# DNA damage-binding protein 1 (Ddb1) in Mus musculus (entries 1 to 249 of 498)

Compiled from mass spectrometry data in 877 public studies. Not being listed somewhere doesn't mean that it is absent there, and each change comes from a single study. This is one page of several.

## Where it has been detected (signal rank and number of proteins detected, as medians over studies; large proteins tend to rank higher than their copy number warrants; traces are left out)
- spinal cord neural stem cells	no. 81 of 5400 (1 study)
- metaphase II oocytes	no. 45 of 1600 (1 study)
- germinal vesicle oocytes	no. 69 of 3800 (2 studies, 51 to 87)
- spermatocytes	no. 95 of 7000 (1 study)
- 2-cell embryo	no. 51 of 1800 (2 studies, 41 to 61)
- 8-cell embryo	no. 58 of 1900 (4 studies, 33 to 160)
- NSC-34 cells	no. 100 of 6300 (1 study)
- N9 microglia	no. 110 of 6300 (1 study)
- 4-cell embryo	no. 58 of 1700 (4 studies, 32 to 140)
- 1-cell embryo	no. 70 of 2000 (2 studies, 49 to 92)
- E0771 cells	no. 120 of 6000 (1 study)
- morula	no. 80 of 2400 (4 studies, 33 to 180)
- activated CD4+ T cells	no. 110 of 4600 (2 studies, 87 to 140)
- late 2-cell embryo	no. 130 of 5200 (2 studies, 74 to 180)
- LLC cells	no. 130 of 5500 (1 study)
- oocytes	no. 81 of 2000 (9 studies, middle half 52 to 140)
- MII oocytes	no. 110 of 3800 (4 studies, 73 to 150)
- spermatogonia	no. 140 of 5900 (2 studies, 120 to 160)
- late 1-cell embryo	no. 130 of 5200 (2 studies, 77 to 190)
- lung fibroblasts	no. 170 of 7100 (1 study)
- blastocyst	no. 130 of 4200 (5 studies, 64 to 1100)
- lymph node T cells	no. 170 of 7000 (1 study)
- B16-F10 cells	no. 180 of 7400 (1 study)
- somites	no. 180 of 7500 (1 study)
- MH22a cells	no. 170 of 6300 (1 study)
- oocytes and preimplantation embryos	no. 110 of 2600 (1 study)
- alveolar type 2 cells	no. 130 of 3700 (1 study)
- lens fiber cells	no. 100 of 2300 (1 study)
- anterior presomitic mesoderm	no. 190 of 7500 (1 study)
- posterior presomitic mesoderm	no. 190 of 7400 (1 study)
- muscle satellite cells	no. 120 of 2700 (1 study)
- muscle stem cells	no. 170 of 5900 (2 studies, 8 to 330)
- embryo	no. 170 of 5400 (2 studies, 110 to 240)
- spinal cord stem cell cultures	no. 170 of 4900 (1 study)
- activated splenocytes	no. 180 of 5000 (1 study)
- retinal progenitor cells	no. 180 of 4700 (1 study)
- gastruloids	no. 180 of 5000 (1 study)
- head	no. 200 of 5800 (1 study)
- full-grown oocytes	no. 150 of 3200 (2 studies, 140 to 160)
- ML-1 cells	no. 230 of 7000 (1 study)
- embryo head	no. 250 of 7400 (1 study)
- Ba/F3 cells	no. 200 of 4900 (3 studies, 160 to 300)
- activated B cells	no. 270 of 7800 (2 studies, 230 to 310)
- NIH-3T3 cells	no. 200 of 4300 (9 studies, middle half 130 to 450)
- blood progenitor cells	no. 280 of 8300 (1 study)
- B16 cells	no. 230 of 5600 (1 study)
- Hoxb8-FL cells	no. 160 of 2600 (1 study)
- calvarial osteoblasts	no. 230 of 4800 (1 study)
- kidney medullary cells	no. 210 of 4200 (1 study)
- iKras PDAC cells	no. 240 of 5100 (1 study)
- neocortex	no. 240 of 5100 (1 study)
- glomeruli	no. 340 of 9700 (1 study)
- MutuDC cells	no. 280 of 6400 (1 study)
- spleen B cells	no. 270 of 5900 (2 studies, 260 to 280)
- skin fibroblasts	no. 260 of 5400 (1 study)
- B cells	no. 280 of 6000 (3 studies, 280 to 320)
- lung tumor	no. 270 of 5000 (2 studies, 200 to 340)
- liver sinusoidal endothelial cells	no. 310 of 6500 (1 study)
- bone marrow pro/pre-B cells	no. 250 of 4200 (1 study)
- fibroblasts	no. 320 of 6400 (2 studies, 180 to 460)
- spleen T cells	no. 230 of 3300 (1 study)
- lens	no. 230 of 3100 (2 studies, 210 to 240)
- mIMCD-3 cells	no. 300 of 5100 (2 studies, 250 to 340)
- T-cell blasts	no. 270 of 4100 (1 study)
- reticulocytes	no. 190 of 2000 (1 study)
- diaphragm	no. 330 of 6100 (1 study)
- NCU10K cells	no. 260 of 3600 (1 study)
- Th2 cells	no. 370 of 7200 (2 studies, 190 to 550)
- round spermatids	no. 350 of 6100 (2 studies, 160 to 530)
- pancreatic epithelial cells	no. 330 of 5400 (1 study)
- thymus	no. 400 of 7800 (3 studies, 380 to 580)
- tail tendon	no. 220 of 2300 (1 study)
- cortical astrocytes	no. 290 of 3900 (2 studies, 120 to 450)
- cytotoxic T cells	no. 380 of 6600 (5 studies, 350 to 420)
- neural retina	no. 370 of 6200 (2 studies, 260 to 490)
- T cells	no. 340 of 5100 (4 studies, 160 to 610)
- embryonic stem cells	no. 340 of 4900 (26 studies, middle half 210 to 490)
- testis	no. 350 of 5200 (9 studies, middle half 320 to 410)
- dendritic cells	no. 120 of 560 (1 study)
- CLU177 cells	no. 320 of 4100 (1 study)
- pluripotent stem cells	no. 420 of 7000 (1 study)
- ovary	no. 420 of 6900 (2 studies, 290 to 550)
- neural progenitor cells	no. 250 of 2400 (3 studies, 240 to 490)
- nucleus pulposus	no. 340 of 4300 (1 study)
- podocytes	no. 390 of 5500 (2 studies, 250 to 530)
- cortical neurons (Mus musculus with West Nile virus)	no. 380 of 4800 (1 study)
- pancreas	no. 460 of 7000 (3 studies, 160 to 1400)
- muscle	no. 330 of 3500 (3 studies, 200 to 420)
- mini-oocytes	no. 440 of 6000 (1 study)
- MPC3 cells	no. 280 of 2500 (1 study)
- lineage-negative bone marrow cells	no. 360 of 4000 (1 study)
- Th17 cells	no. 390 of 4600 (2 studies, 270 to 500)
- naive CD8+ T cells	no. 400 of 4700 (2 studies, 310 to 480)
- prefrontal cortex	no. 430 of 5600 (4 studies, 180 to 700)
- neural stem cells	no. 340 of 3600 (4 studies, 170 to 500)
- AML cells	no. 430 of 5600 (1 study)
- naive CD4+ T cells	no. 350 of 3500 (4 studies, 170 to 420)
- embryonic cerebral cortex	no. 470 of 6200 (2 studies, 410 to 540)
- blood basophils	no. 370 of 3700 (1 study)
- CGR8 cells	no. 470 of 6000 (1 study)
- preCFU-E bone marrow progenitors	no. 410 of 4400 (1 study)
- rectus femoris muscle	no. 320 of 2700 (1 study)
- liver endothelial cells	no. 400 of 4100 (1 study)
- CT26 cells	no. 290 of 2100 (1 study)
- leukemia stem cells	no. 490 of 6100 (2 studies, 440 to 550)
- midbrain	no. 460 of 5100 (1 study)
- preMegE bone marrow progenitors	no. 420 of 4200 (1 study)
- lung tumor-derived cells	no. 280 of 1800 (1 study)
- medial prefrontal cortex	no. 320 of 2400 (1 study)
- cortical cultures	no. 430 of 4200 (1 study)
- lung adenocarcinoma cells	no. 490 of 5500 (1 study)
- AML12 cells	no. 430 of 4100 (3 studies, 170 to 900)
- tenocytes	no. 540 of 6200 (1 study)
- C2C12 cells	no. 550 of 6100 (2 studies, 490 to 600)
- CD4+ T cells	no. 550 of 6100 (9 studies, middle half 260 to 730)
- preosteoclasts	no. 540 of 5600 (1 study)
- MEF cells	no. 520 of 5100 (1 study)
- colon (Mus musculus with Citrobacter rodentium)	no. 500 of 4700 (1 study)
- cortical thymic epithelial cells	no. 400 of 2900 (1 study)
- colon epithelium (Mus musculus with Citrobacter rodentium)	no. 590 of 6300 (1 study)
- bone marrow neutrophils	no. 470 of 4000 (3 studies, 470 to 890)
- spleen	no. 600 of 6300 (12 studies, middle half 410 to 910)
- immortalized macrophages	no. 530 of 4900 (1 study)
- pericytes	no. 540 of 5000 (1 study)
- kidney glomerulus	no. 720 of 8800 (1 study)
- LM3 cells	no. 590 of 5800 (1 study)
- cortico-hippocampal neurons	no. 480 of 3800 (1 study)
- distal colon	no. 600 of 6000 (1 study)
- cortical cultures (Mus musculus with Human alphaherpesvirus 1)	no. 510 of 4100 (1 study)
- inhibitory forebrain neurons	no. 490 of 3800 (1 study)
- small cell lung cancer cells	no. 600 of 5700 (1 study)
- hepatoma cells	no. 740 of 8600 (1 study)
- IMG microglial cells	no. 700 of 7700 (2 studies, 580 to 820)
- neuroblastoma tumor	no. 730 of 8200 (2 studies, 680 to 780)
- Y1 cells	no. 470 of 3400 (1 study)
- flexor digitorum brevis muscle	no. 330 of 1700 (1 study)
- ventral tegmental area	no. 460 of 3200 (1 study)
- MIN6 cells	no. 610 of 5600 (2 studies, 410 to 810)
- gonadal adipose tissue	no. 650 of 6400 (1 study)
- lymph node fibroblastic reticular cells	no. 430 of 2800 (1 study)
- extensor digitorum longus muscle	no. 480 of 3400 (2 studies, 320 to 640)
- embryonic fibroblasts	no. 580 of 4800 (26 studies, middle half 380 to 790)
- reprogrammed hepatocytes	no. 520 of 3800 (1 study)
- thalamus	no. 610 of 5200 (2 studies, 230 to 980)
- bEnd.3 cells	no. 620 of 5300 (2 studies, 410 to 830)
- jejunum	no. 580 of 4500 (4 studies, 480 to 1200)
- cardiac outflow tract	no. 680 of 6200 (1 study)
- CD8+ T cells	no. 700 of 6500 (15 studies, middle half 460 to 980)
- EpH4 cells	no. 370 of 1800 (1 study)
- forebrain excitatory neurons	no. 600 of 4700 (1 study)
- small intestine	no. 640 of 5200 (3 studies, 360 to 1600)
- back skin	no. 530 of 3600 (1 study)
- BV-2 cells	no. 690 of 6000 (5 studies, 480 to 930)
- natural killer cells	no. 600 of 4600 (2 studies, 440 to 760)
- RAW264.7 cells	no. 650 of 5300 (3 studies, 620 to 1100)
- C2C12 myoblasts	no. 370 of 1700 (1 study)
- induced regulatory T cells	no. 550 of 3800 (1 study)
- proximal colon	no. 690 of 5900 (1 study)
- muscle-tendon junction	no. 520 of 3400 (1 study)
- KPK cells	no. 540 of 3700 (1 study)
- triceps brachii muscle	no. 410 of 2000 (1 study)
- pancreatic cancer cells	no. 770 of 7100 (1 study)
- olfactory bulb	no. 560 of 3600 (3 studies, 400 to 1300)
- synovial fluid cells	no. 530 of 3100 (1 study)
- forepaw	no. 560 of 3500 (1 study)
- submandibular gland	no. 600 of 3900 (1 study)
- pre-B cells	no. 520 of 3000 (2 studies, 440 to 610)
- type II pneumocytes	no. 390 of 1600 (1 study)
- gonadal white adipocytes	no. 850 of 7600 (1 study)
- marginal zone B cells	no. 680 of 4900 (1 study)
- splenic marginal zone B cells	no. 690 of 4900 (1 study)
- hippocampus	no. 640 of 4200 (45 studies, middle half 480 to 920)
- lung neutrophils	no. 620 of 4000 (2 studies, 440 to 800)
- colon epithelial cells	no. 680 of 4700 (5 studies, 220 to 950)
- glomerular endothelial cells	no. 630 of 4000 (1 study)
- cultured hippocampal neurons	no. 660 of 4400 (1 study)
- large intestine	no. 860 of 7300 (1 study)
- skeletal muscle	no. 580 of 3300 (15 studies, middle half 420 to 790)
- brain	no. 670 of 4400 (46 studies, middle half 410 to 930)
- mesangial cells	no. 600 of 3500 (1 study)
- heart infarct border zone	no. 540 of 2900 (1 study)
- peripheral nerve	no. 550 of 2900 (1 study)
- bone marrow	no. 520 of 2600 (5 studies, 450 to 970)
- retina	no. 560 of 3100 (15 studies, middle half 330 to 820)
- sperm	no. 660 of 4200 (3 studies, 610 to 1300)
- C2C12 myotubes	no. 630 of 3700 (4 studies, 370 to 1100)
- sublingual gland	no. 650 of 3900 (1 study)
- osteoclasts	no. 610 of 3400 (1 study)
- fetal liver HSPCs	no. 640 of 3800 (1 study)
- mammary tumor cells	no. 550 of 2800 (2 studies, 220 to 890)
- striatum	no. 760 of 5100 (9 studies, middle half 660 to 960)
- hepatocytes	no. 670 of 3900 (5 studies, 620 to 2400)
- cancer-associated fibroblasts	no. 800 of 5500 (1 study)
- cortical neurons	no. 760 of 4900 (9 studies, middle half 460 to 1300)
- hippocampal slice culture	no. 460 of 1800 (1 study)
- spinal cord macrophages	no. 1000 of 8400 (1 study)
- hematopoietic progenitor cells	no. 900 of 6600 (1 study)
- subcutaneous adipose tissue	no. 880 of 6200 (2 studies, 840 to 920)
- thoracic aorta	no. 1000 of 7900 (1 study)
- heart left ventricle	no. 730 of 4200 (5 studies, 320 to 1100)
- primary myoblasts	no. 800 of 5000 (2 studies, 520 to 1100)
- right atrium	no. 850 of 5500 (2 studies, 640 to 1100)
- cerebral cortex	no. 780 of 4500 (15 studies, middle half 500 to 880)
- cone photoreceptors	no. 390 of 1100 (1 study)
- forebrain	no. 790 of 4700 (2 studies, 410 to 1200)
- ileum	no. 720 of 3800 (2 studies, 600 to 840)
- cortical projection neurons	no. 440 of 1400 (1 study)
- gastrocnemius muscle	no. 600 of 2700 (7 studies, 360 to 1300)
- splenic CD4+ T cells	no. 480 of 1700 (1 study)
- left atrium	no. 850 of 5300 (2 studies, 630 to 1100)
- microglia	no. 880 of 5600 (10 studies, middle half 790 to 1100)
- skeletal muscle fibers	no. 410 of 1200 (2 studies, 230 to 600)
- stomach	no. 1000 of 7700 (3 studies, 950 to 1400)
- soleus muscle	no. 700 of 3500 (8 studies, middle half 450 to 990)
- kidney	no. 840 of 4800 (28 studies, middle half 590 to 1000)
- kidney tubules	no. 940 of 6100 (2 studies, 710 to 1200)
- brain interstitial fluid	no. 280 of 510 (1 study)
- immortalized bone marrow-derived macrophages	no. 870 of 5100 (3 studies, 290 to 1000)
- corpus callosum	no. 870 of 5100 (2 studies, 560 to 1200)
- bone marrow monocytes	no. 780 of 4100 (1 study)
- intestinal epithelial cells	no. 1000 of 7300 (1 study)
- J774A.1 cells	no. 950 of 5900 (1 study)
- lung	no. 900 of 5400 (20 studies, middle half 690 to 1200)
- femur	no. 980 of 6200 (1 study)
- calvaria	no. 840 of 4600 (1 study)
- forearm bone	no. 1000 of 6400 (1 study)
- alveolar macrophages	no. 790 of 4000 (1 study)
- peritoneal mast cells	no. 860 of 4700 (1 study)
- rod photoreceptors	no. 410 of 1100 (1 study)
- ear dermis	no. 560 of 2000 (1 study)
- liver	no. 860 of 4600 (92 studies, middle half 590 to 1100)
- adipose tissue	no. 1000 of 6500 (1 study)
- paw skin	no. 1100 of 6900 (2 studies, 990 to 1100)
- hematopoietic stem cells	no. 910 of 5100 (2 studies, 490 to 1300)
- dorsal root ganglion	no. 1100 of 7900 (3 studies, 470 to 1200)
- 3T3-L1 adipocytes	no. 700 of 3000 (1 study)
- Neuro-2a cells	no. 930 of 5200 (4 studies, 550 to 1100)
- pelvis	no. 1000 of 6100 (1 study)
- tibialis anterior muscle	no. 590 of 2000 (3 studies, 580 to 830)
- colon	no. 780 of 3300 (12 studies, middle half 660 to 980)
- Pfa1 cells	no. 860 of 4100 (1 study)
- visceral adipose tissue	no. 1100 of 6300 (2 studies, 1000 to 1100)
- right ventricle	no. 970 of 4900 (3 studies, 780 to 1800)
- γδT17 cells	no. 1100 of 6100 (1 study)
- back skin dermis	no. 600 of 1900 (1 study)
- subcutaneous white adipose tissue	no. 1100 of 6100 (3 studies, 700 to 1600)
- pancreatic islets	no. 1100 of 5700 (6 studies, 270 to 1400)
- bone marrow-derived macrophages	no. 930 of 4300 (12 studies, middle half 620 to 1200)
- glomerulus	no. 940 of 4200 (5 studies, 600 to 3900)